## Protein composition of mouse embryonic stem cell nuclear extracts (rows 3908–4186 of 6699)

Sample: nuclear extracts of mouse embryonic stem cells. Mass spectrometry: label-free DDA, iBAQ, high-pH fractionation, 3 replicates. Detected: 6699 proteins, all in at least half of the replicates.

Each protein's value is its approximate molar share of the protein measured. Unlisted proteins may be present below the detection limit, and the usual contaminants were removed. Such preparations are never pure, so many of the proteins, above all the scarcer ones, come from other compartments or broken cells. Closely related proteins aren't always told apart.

rank	gene name	protein name	amount (ppm)	known location
3908	Tle3	Transducin-like enhancer protein 3	7.2	nucleus
3909	Kat6a	Histone acetyltransferase KAT6A	7.2	nucleus and nucleolus
3910	Tm2d2	TM2 domain-containing protein 2	7.2	membrane
3911	Anxa1	Annexin A1	7.2	nucleus and cytoplasm
3912	Ska2	SKA complex subunit 2	7.2	cytoplasm and cytoskeleton
3913	Ppp2cb	Serine/threonine-protein phosphatase 2A catalytic subunit beta isoform	7.2	cytoplasm and nucleus
3914	Man1b1	Endoplasmic reticulum mannosyl-oligosaccharide 1,2-alpha-mannosidase	7.1	endoplasmic reticulum
3915	Lin28b	Protein lin-28 homolog B	7.1	nucleus and nucleolus
3916	Hook3	Protein Hook homolog 3	7.1	cytoplasm and cytoskeleton
3917	Zfp984	Zinc finger protein 984	7.1	
3918	Stk35	Serine/threonine-protein kinase 35	7.1	nucleus and nucleolus
3919	Ott	Ott protein	7.1	
3920	Gins3	DNA replication complex GINS protein PSF3	7.1	nucleus and chromosome
3921	Maip1	m-AAA protease-interacting protein 1, mitochondrial	7.1	mitochondrion
3922	Lin37	Protein lin-37 homolog	7	
3923	Numbl	Numb-like protein	7	cytoplasm
3924	Smarcal1	SWI/SNF-related matrix-associated actin-dependent regulator of chromatin subfamily A-like protein 1	7	nucleus
3925	Ankhd1	Ankyrin repeat and KH domain containing 1	7	
3926	Ap1s1	AP-1 complex subunit sigma-1A	7	Golgi and cytoplasmic vesicle membrane
3927	Arfgap3	ADP-ribosylation factor GTPase-activating protein 3	7	cytoplasm and Golgi
3928	Usp19	Ubiquitin carboxyl-terminal hydrolase 19	7	endoplasmic reticulum
3929	Cmc2	COX assembly mitochondrial protein 2 homolog	7	mitochondrion
3930	Ttc1	Tetratricopeptide repeat protein 1	7	
3931	Ireb2	Iron-responsive element-binding protein 2	7	cytoplasm
3932	Tfcp2l1	Transcription factor CP2-like protein 1	7	nucleus
3933	Tars2	Threonine--tRNA ligase, mitochondrial	6.9	mitochondrion
3934	Klhl13	Kelch-like protein 13	6.9	
3935	Trim26	Tripartite motif-containing protein 26	6.9	cytoplasm and nucleus
3936	Pex19	Peroxisomal biogenesis factor 19	6.9	cytoplasm and peroxisome
3937	Git1	ARF GTPase-activating protein GIT1	6.9	cytoplasm and presynapse
3938	Haus4	HAUS augmin-like complex subunit 4	6.9	cytoplasm and cytoskeleton
3939	Asxl1	Polycomb group protein ASXL1	6.9	nucleus
3940	Tmem14c	Transmembrane protein 14C	6.9	mitochondrion
3941	Sec22a	Vesicle-trafficking protein SEC22a	6.9	endoplasmic reticulum
3942	Tmf1	TATA element modulatory factor	6.9	cytoplasm and nucleus
3943	Elmo1	Engulfment and cell motility protein 1	6.9	cytoplasm and cell membrane
3944	Cd9	CD9 antigen	6.9	cell membrane and membrane
3945	Zpr1	Zinc finger protein ZPR1	6.9	nucleus and cytoplasm
3946	Trim41	E3 ubiquitin-protein ligase TRIM41	6.9	cytoplasm and nucleus
3947	Dock7	Dedicator of cytokinesis protein 7	6.9	cell projection and axon
3948	Idi1	Isopentenyl-diphosphate Delta-isomerase 1	6.9	peroxisome
3949	Mcam	Cell surface glycoprotein MUC18	6.9	membrane
3950	Gls	Glutaminase kidney isoform, mitochondrial	6.9	mitochondrion and cytoplasm
3951	Iqgap2	Ras GTPase-activating-like protein IQGAP2	6.9	
3952	Dyrk1a	Dual specificity tyrosine-phosphorylation-regulated kinase 1A	6.9	nucleus
3953	Gfpt2	Glutamine--fructose-6-phosphate aminotransferase [isomerizing] 2	6.8	
3954	Zkscan3	Zinc finger protein with KRAB and SCAN domains 3	6.8	nucleus and cytoplasm
3955	Snapc1	snRNA-activating protein complex subunit 1	6.8	nucleus
3956	Ppp1r14a	Protein phosphatase 1 regulatory subunit 14A	6.8	cytoplasm
3957	Zc3h3	Zinc finger CCCH domain-containing protein 3	6.8	nucleus
3958	Trip10	Cdc42-interacting protein 4	6.8	cytoplasm and cytoskeleton
3959	Slc27a4	Long-chain fatty acid transport protein 4	6.8	endoplasmic reticulum
3960	Ppp1r9a	Neurabin-1	6.8	
3961	Ncstn	Nicastrin	6.8	membrane and cytoplasmic vesicle membrane
3962	Cep57l1	Centrosomal protein CEP57L1	6.8	cytoplasm and cytoskeleton
3963	Aak1	AP2-associated protein kinase 1	6.8	cell membrane and membrane
3964	Diaph3	Protein diaphanous homolog 3	6.8	cytoplasm and nucleus
3965	Vamp4	Vesicle-associated membrane protein 4	6.8	Golgi
3966	Trnt1	CCA tRNA nucleotidyltransferase 1, mitochondrial	6.8	mitochondrion and cytoplasm
3967	Nefm	Neurofilament medium polypeptide	6.7	cytoplasm and cytoskeleton
3968	Dbi	Acyl-CoA-binding protein	6.7	endoplasmic reticulum and Golgi
3969	Rock1	Rho-associated protein kinase 1	6.7	cytoplasm and cytoskeleton
3970	Sec24b	SEC24 homolog B, COPII coat complex component	6.7	
3971	Aspscr1	Tether containing UBX domain for GLUT4	6.7	endomembrane system and endoplasmic reticulum
3972	Phox2b	Paired mesoderm homeobox protein 2B	6.7	nucleus
3973	Pef1	Peflin	6.7	cytoplasm and endoplasmic reticulum
3974	Prpsap2	Phosphoribosyl pyrophosphate synthase-associated protein 2	6.7	
3975	Zc3hav1	Zinc finger CCCH-type antiviral protein 1	6.7	cytoplasm and nucleus
3976	Crmp1	Dihydropyrimidinase-related protein 1	6.7	cytoplasm and cytoskeleton
3977	Lsm11	U7 snRNA-associated Sm-like protein LSm11	6.7	nucleus
3978	Sirt1	NAD-dependent protein deacetylase sirtuin-1	6.7	nucleus and pml body
3979	Ercc4	DNA repair endonuclease XPF	6.7	nucleus and chromosome
3980	Med13	Mediator of RNA polymerase II transcription subunit 13	6.7	nucleus
3981	Suv39h2	Histone-lysine N-methyltransferase SUV39H2	6.7	nucleus and chromosome
3982	Uxt	Protein UXT	6.6	cytoplasm and nucleus
3983	Iars2	Isoleucine--tRNA ligase, mitochondrial	6.6	mitochondrion
3984	Cox7c	Cytochrome c oxidase subunit 7C, mitochondrial	6.6	mitochondrion
3985	Dpy19l1	Protein C-mannosyl-transferase DPY19L1	6.6	endoplasmic reticulum
3986	Smim12	Small integral membrane protein 12	6.6	membrane
3987	Pals1	Protein PALS1	6.6	Golgi and cell membrane
3988	Timm21	Mitochondrial import inner membrane translocase subunit Tim21	6.6	mitochondrion
3989	Map2k4	Dual specificity mitogen-activated protein kinase kinase 4	6.6	cytoplasm and nucleus
3990	Pip4k2c	Phosphatidylinositol 5-phosphate 4-kinase type-2 gamma	6.6	endoplasmic reticulum and cytoplasm
3991	Ikzf5	Zinc finger protein Pegasus	6.6	nucleus
3992	Map2	Microtubule-associated protein 2	6.6	cytoplasm and cytoskeleton
3993	Ythdc2	3'-5' RNA helicase YTHDC2	6.6	cytoplasm and perinuclear region
3994	Gins2	DNA replication complex GINS protein PSF2	6.6	nucleus and chromosome
3995	Rbm47	RNA-binding protein 47	6.6	nucleus and cytoplasm
3996	Haus7	HAUS augmin-like complex subunit 7	6.6	cytoplasm and cytoskeleton
3997	Sufu	Suppressor of fused homolog	6.5	cytoplasm and nucleus
3998	Snx8	Sorting nexin-8	6.5	early endosome membrane
3999	Erp44	Endoplasmic reticulum resident protein 44	6.5	endoplasmic reticulum
4000	Ankfy1	Rabankyrin-5	6.5	cytoplasm and endosome membrane
4001	Chmp3	Charged multivesicular body protein 3	6.5	cytoplasm and cytosol
4002	Ipo9	Importin-9	6.5	cytoplasm and nucleus
4003	Snrnp25	U11/U12 small nuclear ribonucleoprotein 25 kDa protein	6.5	nucleus
4004	Diaph1	Protein diaphanous homolog 1	6.5	cell membrane and cell projection
4005	Slf2	SMC5-SMC6 complex localization factor protein 2	6.5	nucleus and pml body
4006	Ercc2	General transcription and DNA repair factor IIH helicase subunit XPD	6.5	nucleus and cytoplasm
4007	Ints15	Integrator complex subunit 15	6.5	nucleus and chromosome
4008	Tcf15	Transcription factor 15	6.5	nucleus
4009	Dsg2	Desmoglein-2	6.5	cell membrane and cell junction
4010	Fbxl18	F-box and leucine-rich repeat protein 18	6.5	
4011	Ppp6r3	Serine/threonine-protein phosphatase 6 regulatory subunit 3	6.5	cytoplasm and nucleus
4012	Map7d3	MAP7 domain-containing protein 3	6.5	cytoplasm and cytoskeleton
4013	Stk4	Serine/threonine-protein kinase 4	6.5	cytoplasm and nucleus
4014	Mtor	Serine/threonine-protein kinase mTOR	6.5	lysosome and endoplasmic reticulum
4015	Nudcd1	NudC domain-containing protein 1	6.5	cytoplasm and nucleus
4016	Bcat1	Branched-chain-amino-acid aminotransferase, cytosolic	6.5	cytoplasm
4017	Snapin	SNARE-associated protein Snapin	6.5	membrane and cytoplasm
4018	Polg	DNA polymerase subunit gamma-1	6.5	mitochondrion
4019	Rap2b	Ras-related protein Rap-2b	6.4	recycling endosome membrane
4020	Phlda2	Pleckstrin homology-like domain family A member 2	6.4	cytoplasm and membrane
4021	Cmtm6	CKLF-like MARVEL transmembrane domain-containing protein 6	6.4	cell membrane and early endosome membrane
4022	G2e3	G2/M phase-specific E3 ubiquitin-protein ligase	6.4	nucleus and nucleolus
4023	Mtf1	Metal regulatory transcription factor 1	6.4	nucleus and cytoplasm
4024	P33monox	Putative monooxygenase p33MONOX	6.4	cytoplasm
4025	Znf335	Zinc finger protein 335	6.4	nucleus
4026	Abl1	Tyrosine-protein kinase ABL1	6.4	cytoplasm and cytoskeleton
4027	Acp6	Lysophosphatidic acid phosphatase type 6	6.4	mitochondrion
4028	Mri1	Methylthioribose-1-phosphate isomerase	6.4	cytoplasm and nucleus
4029	Pik3c3	Phosphatidylinositol 3-kinase catalytic subunit type 3	6.4	midbody and late endosome
4030	Llgl1	Lethal(2) giant larvae protein homolog 1	6.4	early endosome membrane and Golgi
4031	Mettl18	Histidine protein methyltransferase 1 homolog	6.4	cytoplasm and cytosol
4032	Arhgap5	Rho GTPase-activating protein 5	6.4	cytoplasm and cell membrane
4033	Phf2	Lysine-specific demethylase PHF2	6.4	nucleus and nucleolus
4034	Ddx59	Probable ATP-dependent RNA helicase DDX59	6.4	cytoplasm and nucleus
4035	Atp6ap1	V-type proton ATPase subunit S1	6.4	endoplasmic reticulum and cytoplasmic vesicle
4036	Mastl	Serine/threonine-protein kinase greatwall	6.4	cytoplasm and cytoskeleton
4037	Taf6l	TAF6-like RNA polymerase II p300/CBP-associated factor-associated factor 65 kDa subunit 6L	6.4	nucleus
4038	Ccny	Cyclin-Y	6.3	cell membrane
4039	Zc3h7b	Zinc finger CCCH type containing 7B	6.3	
4040	Pih1d1	PIH1 domain-containing protein 1	6.3	nucleus
4041	Cep170	Centrosomal protein of 170 kDa	6.3	cytoplasm and cytoskeleton
4042	Htra2	Serine protease HTRA2, mitochondrial	6.3	mitochondrion
4043	Sar1b	Small COPII coat GTPase SAR1B	6.3	endoplasmic reticulum and Golgi
4044	Fdxr	NADPH:adrenodoxin oxidoreductase, mitochondrial	6.3	mitochondrion
4045	Zfp446	Zfp446 protein	6.3	
4046	Bcas3	BCAS3 microtubule associated cell migration factor	6.3	
4047	Arhgap1	Rho GTPase-activating protein 1	6.3	cytoplasm
4048	Pfas	Phosphoribosylformylglycinamidine synthase	6.3	cytoplasm
4049	Mier1	Mesoderm induction early response protein 1	6.3	nucleus
4050	Tut1	Speckle targeted PIP5K1A-regulated poly(A) polymerase	6.3	nucleus and nucleolus
4051	Upp1	Uridine phosphorylase 1	6.3	
4052	Dmtf1	Cyclin-D-binding Myb-like transcription factor 1	6.2	nucleus
4053	Melk	Maternal embryonic leucine zipper kinase	6.2	cell membrane
4054	Exoc7	Exocyst complex component 7	6.2	cytoplasm and cytosol
4055	Nfx1	Transcriptional repressor NF-X1	6.2	nucleus
4056	Cdc45	Cell division control protein 45 homolog	6.2	nucleus
4057	Celf2	CUGBP Elav-like family member 2	6.2	nucleus and cytoplasm
4058	Kctd18	Potassium channel tetramerisation domain containing 18	6.2	
4059	Anxa5	Annexin A5	6.2	
4060	Hook2	Protein Hook homolog 2	6.2	cytoplasm and cytoskeleton
4061	Gpank1	G patch domain and ankyrin repeat-containing protein 1	6.2	
4062	Cyp51a1	Lanosterol 14-alpha demethylase	6.2	endoplasmic reticulum and microsome membrane
4063	Eif2ak2	Interferon-induced, double-stranded RNA-activated protein kinase	6.2	cytoplasm and nucleus
4064	Spop	Speckle-type POZ protein	6.2	nucleus
4065	Plscr1	Phospholipid scramblase 1	6.2	cell membrane and nucleus
4066	Zbtb17	Zinc finger and BTB domain-containing protein 17	6.2	nucleus
4067	Hccs	Holocytochrome c-type synthase	6.2	mitochondrion and membrane
4068	Lypla1	Acyl-protein thioesterase 1	6.2	cytoplasm and cell membrane
4069	Ptpa	Serine/threonine-protein phosphatase 2A activator	6.2	cytoplasm and nucleus
4070	Zfp7	Zinc finger protein 7	6.2	
4071	Cic	Protein capicua homolog	6.2	nucleus
4072	Nme3	Nucleoside diphosphate kinase 3	6.2	mitochondrion and cytoplasm
4073	Cops7b	COP9 signalosome complex subunit 7b	6.2	cytoplasm and nucleus
4074	Mapre2	Microtubule-associated protein RP/EB family member 2	6.2	cytoplasm and cytoskeleton
4075	Dera	Deoxyribose-phosphate aldolase	6.2	cytoplasm and cytoplasmic granule
4076	Chrac1	Chromatin accessibility complex protein 1	6.1	nucleus
4077	Gfer	FAD-linked sulfhydryl oxidase ALR	6.1	mitochondrion
4078	Dock1	Dedicator of cytokinesis protein 1	6.1	cytoplasm and membrane
4079	Csnk1e	Casein kinase I isoform epsilon	6.1	cytoplasm and nucleus
4080	Cc2d1b	Coiled-coil and C2 domain-containing protein 1B	6.1	nucleus
4081	Ank3	Ankyrin-3	6.1	cytoplasm and cytoskeleton
4082	Mkrn2	E3 ubiquitin-protein ligase makorin-2	6.1	cytoplasm and nucleus
4083	Mrpl32	Large ribosomal subunit protein bL32m	6.1	mitochondrion
4084	Nfu1	NFU1 iron-sulfur cluster scaffold homolog, mitochondrial	6.1	mitochondrion and cytoplasm
4085	Cdc7	Cell division cycle 7-related protein kinase	6.1	nucleus
4086	Plpp1	Phospholipid phosphatase 1	6.1	cell membrane and apical cell membrane
4087	Myo6	Unconventional myosin-VI	6.1	Golgi and nucleus
4088	Bcam	Basal cell adhesion molecule	6.1	cell membrane
4089	Bcs1l	Mitochondrial chaperone BCS1	6.1	mitochondrion
4090	Dcaf1	DDB1- and CUL4-associated factor 1	6.1	cytoplasm and nucleus
4091	Dpm1	Dolichol-phosphate mannosyltransferase subunit 1	6	endoplasmic reticulum
4092	Eif2b1	Translation initiation factor eIF2B subunit alpha	6	cytoplasm and cytosol
4093	Bola2	BolA-like protein 2	6	cytoplasm and nucleus
4094	Dot1l	Histone-lysine N-methyltransferase, H3 lysine-79 specific	6	
4095	Rragc	Ras-related GTP-binding protein C	6	cytoplasm and nucleus
4096	Blmh	Bleomycin hydrolase	6	cytoplasm and cytoplasmic granule
4097	Lrif1	Ligand-dependent nuclear receptor-interacting factor 1	6	chromosome and nucleus
4098	Hagh	Hydroxyacylglutathione hydrolase, mitochondrial	6	mitochondrion and cytoplasm
4099	Atp2c1	Calcium-transporting ATPase	6	
4100	Tdg	G/T mismatch-specific thymine DNA glycosylase	6	nucleus
4101	Commd5	COMM domain-containing protein 5	6	nucleus and cytoplasm
4102	Synj2bp	Synaptojanin-2-binding protein	6	mitochondrion and cytoplasm
4103	Mitd1	MIT domain-containing protein 1	6	late endosome membrane and midbody
4104	Rnf168	E3 ubiquitin-protein ligase RNF168	6	nucleus
4105	Ten1	CST complex subunit TEN1	6	nucleus and chromosome
4106	Exoc5	Exocyst complex component 5	6	cytoplasm and midbody
4107	Foxn2	Forkhead box N2	6	
4108	Hspbp1	Hsp70-binding protein 1	6	
4109	Parg	Poly(ADP-ribose) glycohydrolase	6	nucleus
4110	Isyna1	Inositol-3-phosphate synthase 1	6	cytoplasm
4111	Pex11b	Peroxisomal membrane protein 11B	6	peroxisome
4112	Zfp936	Zinc finger protein 936	6	
4113	Znf319	Zinc finger protein 319	6	nucleus
4114	Mcmbp	Mini-chromosome maintenance complex-binding protein	6	nucleus
4115	Zbtb43	Zinc finger and BTB domain-containing protein 43	6	nucleus
4116	Cadm1	Cell adhesion molecule 1	5.9	cell membrane and synaptic cell membrane
4117	Magi1	Membrane-associated guanylate kinase, WW and PDZ domain-containing protein 1	5.9	cytoplasm and cell membrane
4118	Smad1	Mothers against decapentaplegic homolog 1	5.9	cytoplasm and nucleus
4119	Usp28	Ubiquitin carboxyl-terminal hydrolase 28	5.9	nucleus and nucleoplasm
4120	Etv5	ETS translocation variant 5	5.9	nucleus
4121	Clasp2	CLIP-associating protein 2	5.9	cytoplasm and cytoskeleton
4122	Spg21	Maspardin	5.9	cytoplasm
4123	Asxl2	Putative Polycomb group protein ASXL2	5.9	nucleus
4124	Thap12	52 kDa repressor of the inhibitor of the protein kinase	5.9	
4125	Supt7l	STAGA complex 65 subunit gamma	5.9	nucleus
4126	Pccb	Propionyl-CoA carboxylase beta chain, mitochondrial	5.9	mitochondrion
4127	Tbx3	T-box transcription factor TBX3	5.9	nucleus
4128	Cdk10	Cyclin-dependent kinase 10	5.9	cytoplasm and cytoskeleton
4129	Mrm1	rRNA methyltransferase 1, mitochondrial	5.9	mitochondrion
4130	Dda1	DET1- and DDB1-associated protein 1	5.9	
4131	Tnrc6b	Trinucleotide repeat-containing gene 6B protein	5.8	cytoplasm and p-body
4132	Mysm1	Deubiquitinase MYSM1	5.8	nucleus and cytoplasm
4133	Dazl	Deleted in azoospermia-like	5.8	cytoplasm
4134	Osbpl8	Oxysterol-binding protein-related protein 8	5.8	endoplasmic reticulum and nucleus
4135	Sypl1	Synaptophysin-like protein 1	5.8	cytoplasmic vesicle membrane and melanosome
4136	Pip5k1a	Phosphatidylinositol 4-phosphate 5-kinase type-1 alpha	5.8	cell membrane and cytoplasm
4137	Paip1	Polyadenylate-binding protein-interacting protein 1	5.8	cytoplasm
4138	Trub1	Pseudouridylate synthase TRUB1	5.8	nucleus and cytoplasm
4139	Msmo1	Methylsterol monooxygenase 1	5.8	endoplasmic reticulum
4140	Jam2	Junctional adhesion molecule B	5.8	cell membrane and cell junction
4141	Cfap298	Cilia- and flagella-associated protein 298	5.8	cytoplasm and cytoskeleton
4142	Ptp4a1	Protein tyrosine phosphatase type IVA 1	5.8	cell membrane and early endosome
4143	Sac3d1	SAC3 domain-containing protein 1	5.8	cytoplasm and cytoskeleton
4144	Dtx2	Probable E3 ubiquitin-protein ligase DTX2	5.8	cytoplasm and nucleus
4145	Timm10b	Mitochondrial import inner membrane translocase subunit Tim10 B	5.8	mitochondrion
4146	Mmut	Methylmalonyl-CoA mutase, mitochondrial	5.8	mitochondrion and cytoplasm
4147	Tubb6	Tubulin beta-6 chain	5.8	cytoplasm and cytoskeleton
4148	Fabp5	Fatty acid-binding protein 5	5.8	cytoplasm and nucleus
4149	Wasf1	Actin-binding protein WASF1	5.8	cytoplasm and cytoskeleton
4150	Gsk3b	Glycogen synthase kinase-3 beta	5.8	cytoplasm and nucleus
4151	Lactb2	Endoribonuclease LACTB2	5.8	mitochondrion
4152	Hexim2	Protein HEXIM2	5.7	nucleus
4153	Txndc9	Thioredoxin domain-containing protein 9	5.7	cytoplasm and nucleus
4154	Ctdnep1	CTD nuclear envelope phosphatase 1	5.7	endoplasmic reticulum and nucleus
4155	Atp2b1	Plasma membrane calcium-transporting ATPase 1	5.7	cell membrane and basolateral cell membrane
4156	Plekha1	Pleckstrin homology domain-containing family A member 1	5.7	cytoplasm and cell membrane
4157	Pan3	PAN2-PAN3 deadenylation complex subunit Pan3	5.7	cytoplasm and p-body
4158	Ino80e	INO80 complex subunit E	5.7	
4159	Mtif3	Translation initiation factor IF-3, mitochondrial	5.7	mitochondrion
4160	Rbm48	RNA-binding protein 48	5.7	
4161	Znf574	Zinc finger protein 574	5.7	nucleus
4162	Baz2b	Bromodomain adjacent to zinc finger domain protein 2B	5.7	nucleus
4163	Tbc1d15	TBC1 domain family member 15	5.6	cytoplasm
4164	Trim35	E3 ubiquitin-protein ligase TRIM35	5.6	cytoplasm and nucleus
4165	Vps39	Vam6/Vps39-like protein	5.6	cytoplasm and lysosome
4166	Qtrt1	Queuine tRNA-ribosyltransferase catalytic subunit 1	5.6	cytoplasm and mitochondrion
4167	Cul7	Cullin-7	5.6	cytoplasm and cytoskeleton
4168	Plekha5	Pleckstrin homology domain containing, family A member 5	5.6	
4169	Fam241b	Protein FAM241B	5.6	membrane
4170	Nthl1	Endonuclease III-like protein 1	5.6	nucleus and mitochondrion
4171	Poglut2	Protein O-glucosyltransferase 2	5.6	endoplasmic reticulum
4172	Rpp14	Ribonuclease P protein subunit p14	5.6	nucleus and nucleolus
4173	Tpp2	Tripeptidyl-peptidase 2	5.6	cytoplasm and nucleus
4174	Pxmp4	Peroxisomal membrane protein 4	5.6	peroxisome
4175	Cntrob	Centrobin	5.6	cytoplasm and cytoskeleton
4176	Vipas39	Spermatogenesis-defective protein 39 homolog	5.6	cytoplasm and cytoplasmic vesicle
4177	Zdhhc13	Palmitoyltransferase ZDHHC13	5.6	Golgi and cytoplasmic vesicle membrane
4178	Etaa1	Ewing's tumor-associated antigen 1 homolog	5.6	nucleus
4179	Prdm5	PR domain zinc finger protein 5	5.6	nucleus
4180	Wdtc1	WD and tetratricopeptide repeats protein 1	5.6	
4181	Hycc1	Hyccin	5.6	cytoplasm and cytosol
4182	Bloc1s2	Biogenesis of lysosome-related organelles complex 1 subunit 2	5.5	cytoplasm and cytoskeleton
4183	Polr3f	DNA-directed RNA polymerase III subunit RPC6	5.5	nucleus
4184	Acsf3	Malonate--CoA ligase ACSF3, mitochondrial	5.5	mitochondrion
4185	Spns1	Protein spinster homolog 1	5.5	lysosome
4186	Pex5	Peroxisomal targeting signal 1 receptor	5.5	cytoplasm and cytosol